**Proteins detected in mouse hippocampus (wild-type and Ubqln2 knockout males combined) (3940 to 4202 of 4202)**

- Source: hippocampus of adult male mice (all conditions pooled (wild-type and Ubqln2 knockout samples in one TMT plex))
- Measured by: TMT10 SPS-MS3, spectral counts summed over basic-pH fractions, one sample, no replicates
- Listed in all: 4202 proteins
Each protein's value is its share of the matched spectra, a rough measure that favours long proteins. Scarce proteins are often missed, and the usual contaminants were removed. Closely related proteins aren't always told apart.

Samd12: 58 ppm; Ppp4r2: 58 ppm; Ptcd3: 58 ppm; Aars2: 58 ppm; gag-pol: 58 ppm; Faf2: 58 ppm; Trappc13: 58 ppm; Psme2: 58 ppm; Sephs2: 58 ppm; Sptlc2: 58 ppm; Casp3: 58 ppm; Hexa: 58 ppm; Ttl: 58 ppm; Col18a1: 58 ppm; Stat5a: 58 ppm; Zap70: 58 ppm; Igfbp4: 58 ppm; Kpna2: 58 ppm; Fdft1: 58 ppm; Atxn1: 58 ppm.
Nup43: 58 ppm; Nphp4: 58 ppm; Mtpn: 58 ppm; Traf6: 58 ppm; Aup1: 58 ppm; Erf: 58 ppm; Otud7b: 58 ppm; Cisd3: 58 ppm; Abhd3: 58 ppm; Ybx3: 58 ppm; Sybu: 58 ppm; Pcdhga2: 58 ppm; Dock6: 58 ppm; Wasf3: 58 ppm; Camk1: 58 ppm; Ubqln4: 58 ppm; Nek6: 58 ppm; Pmm2: 58 ppm; Smarca1: 58 ppm; Tox2: 58 ppm.
Ankrd63: 58 ppm; Tulp3: 58 ppm; Gdap1: 58 ppm; Xrcc5: 58 ppm; Impdh1: 58 ppm; Hmgcs2: 58 ppm; Rab9b: 58 ppm; Map3k10: 58 ppm; Dennd4c: 58 ppm; Prkaa2: 58 ppm; Chd5: 58 ppm; Raf1: 58 ppm; Mast2: 58 ppm; Csnk1e: 58 ppm; PPIP5K2: 58 ppm; Kcnab1: 58 ppm; Tns3: 58 ppm; Adgrl2: 58 ppm; Pex1: 58 ppm; Naa12: 58 ppm.
Setd1a: 58 ppm; Itgb5: 58 ppm; Srpk1: 58 ppm; Gna12: 58 ppm; Evi5: 58 ppm; Kcnb1: 58 ppm; Cux1: 58 ppm; Map3k13: 58 ppm; Rnf157: 58 ppm; Ap3m1: 58 ppm; Spred1: 58 ppm; Pex6: 58 ppm; Otub2: 58 ppm; Oxsm: 58 ppm; Lysmd2: 58 ppm; Rai14: 58 ppm; Kcnip2: 58 ppm; Ulk2: 58 ppm; Maged2: 58 ppm; Gpc6: 58 ppm.
Tmem181a: 58 ppm; Gpatch8: 58 ppm; Osbpl7: 58 ppm; Med14: 58 ppm; Zkscan16: 58 ppm; Mocs3: 58 ppm; Vma22: 58 ppm; Mcat: 58 ppm; Vps37c: 58 ppm; Bag4: 58 ppm; Tnrc6c: 58 ppm; Sfswap: 58 ppm; Clcn4: 58 ppm; Mrps31: 58 ppm; Sin3b: 58 ppm; Htr1a: 58 ppm; Ccn3: 58 ppm; Kdsr: 58 ppm; Ppp1r10: 58 ppm; Vac14: 58 ppm.
Mrps7: 58 ppm; Nars2: 58 ppm; Kirrel3: 58 ppm; Shfl: 58 ppm; Phf20l1: 58 ppm; Pde12: 58 ppm; Cwc27: 58 ppm; Gdpgp1: 58 ppm; Crbn: 58 ppm; Phactr3: 58 ppm; Yars2: 58 ppm; Prdm8: 58 ppm; Cog5: 58 ppm; Znf428: 58 ppm; Vash1: 58 ppm; Tbl3: 58 ppm; Gan: 58 ppm; Bri3bp: 58 ppm; Nemf: 58 ppm; Riox2: 58 ppm.
Fhip2a: 58 ppm; Hpf1: 58 ppm; Aqr: 58 ppm; Fam193a: 58 ppm; Tmem259: 58 ppm; Fam234b: 58 ppm; Znf385b: 58 ppm; Foxred1: 58 ppm; Acp6: 58 ppm; Ift74: 58 ppm; Unk: 58 ppm; Gtf3c2: 58 ppm; Dop1a: 58 ppm; Plcxd3: 58 ppm; Emsy: 58 ppm; Tcaf1: 58 ppm; Rmdn2: 58 ppm; Phlpp2: 58 ppm; Exosc6: 58 ppm; Pak4: 58 ppm.
Ganc: 58 ppm; Rsl1d1: 58 ppm; Engase: 58 ppm; Osbpl2: 58 ppm; Lrfn5: 58 ppm; Amdhd2: 58 ppm; Zbtb20: 58 ppm; Sde2: 58 ppm; Nprl3: 58 ppm; Tspyl4: 58 ppm; Phip: 58 ppm; Zgpat: 58 ppm; Steep1: 58 ppm; Zng1: 58 ppm; Klhdc3: 58 ppm; Nudt16l1: 58 ppm; Fam3c: 58 ppm; Nat10: 58 ppm; Znf622: 58 ppm; Q91WD4 (UPF0415 protein C7orf25 homolog): 58 ppm.
Frs3: 58 ppm; Ascc2: 58 ppm; Dcxr: 58 ppm; Rabif: 58 ppm; Rnf126: 58 ppm; Zfyve21: 58 ppm; Tubg2: 58 ppm; Rabepk: 58 ppm; Nup35: 58 ppm; Manba: 58 ppm; Commd9: 58 ppm; Mrpl47: 58 ppm; Usp45: 58 ppm; Ltbp4: 58 ppm; Ahsa2: 58 ppm; PLA2G15: 58 ppm; Q8R092 (Protein C1orf43 homolog): 58 ppm; Sirt3: 58 ppm; Znf830: 58 ppm; Sdsl: 58 ppm.
Ptrh2: 58 ppm; Commd5: 58 ppm; Plcd1: 58 ppm; Hexim1: 58 ppm; Tmem11: 58 ppm; Smarcal1: 58 ppm; Znf592: 58 ppm; Trim25: 58 ppm; Sdr39u1: 58 ppm; Psme4: 58 ppm; Ssh2: 58 ppm; Lama2: 58 ppm; Pla2g7: 58 ppm; Xiap: 58 ppm; Cox7a2l: 58 ppm; Cd47: 58 ppm; Armcx2: 58 ppm; Birc2: 58 ppm; Tpd52: 58 ppm; Itga3: 58 ppm.
Cd34: 58 ppm; Wapl: 58 ppm; Ptpmt1: 58 ppm; TCAIM: 58 ppm; Cemip2: 58 ppm; Ipcef1: 58 ppm; Usp13: 58 ppm; Mars2: 58 ppm; Fbxo31: 58 ppm; Entpd6: 58 ppm; Uevld: 58 ppm; Camkmt: 58 ppm; Esyt1: 58 ppm; Lbr: 58 ppm; Qrich1: 58 ppm; Trafd1: 58 ppm; Lrch2: 58 ppm; Zc3hav1: 58 ppm; Ermp1: 58 ppm; Custos: 58 ppm.
Bbs1: 58 ppm; Commd6: 58 ppm; Vezt: 58 ppm; Galk2: 58 ppm; Nol4l: 58 ppm; Psmf1: 58 ppm; Lrfn4: 58 ppm; Nacc1: 58 ppm; Atf7ip: 58 ppm; Baiap3: 58 ppm; Dnph1: 58 ppm; Thnsl2: 58 ppm; Ddrgk1: 58 ppm; Tmem106b: 58 ppm; Sergef: 58 ppm; Scaf8: 58 ppm; Slitrk3: 58 ppm; Atg4b: 58 ppm; Kctd13: 58 ppm; Megf9: 58 ppm.
Cox14: 58 ppm; Dtd2: 58 ppm; Gemin8: 58 ppm; Tmem59l: 58 ppm; Spag7: 58 ppm; Eeig1: 58 ppm; Mindy1: 58 ppm; Ptpdc1: 58 ppm; Paxip1: 58 ppm; Bckdhb: 58 ppm; Polr2m: 58 ppm; Adat2: 58 ppm; Ankrd13d: 58 ppm; Mfsd4a: 58 ppm; Mindy2: 58 ppm; Abhd10: 58 ppm; Jpt2: 58 ppm; Bnip1: 58 ppm; Krit1: 58 ppm; Pcp4l1: 58 ppm.
Slc44a1: 58 ppm; Q6YIY0 (Gag protein): 58 ppm; Bax: 58 ppm.